PRKG1 (cGMP-dependent protein kinase) in Gallus gallus

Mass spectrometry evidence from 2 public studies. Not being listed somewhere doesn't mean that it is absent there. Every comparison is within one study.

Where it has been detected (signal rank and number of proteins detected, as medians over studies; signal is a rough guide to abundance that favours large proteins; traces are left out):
- chondrogenic micromass culture; rank 3100 of 5900 (1 study)
- midbrain; rank 3400 of 5800 (1 study)

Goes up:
- chondrogenic micromass cultures from chicken embryonic limb bud chondroprogenitor cells | day 15 vs day 1 of chondrogenic culture | 3.2-fold (n=3)
- chondrogenic micromass cultures from chicken embryonic limb bud chondroprogenitor cells | day 6 vs day 1 of chondrogenic culture | 3.6-fold (n=3)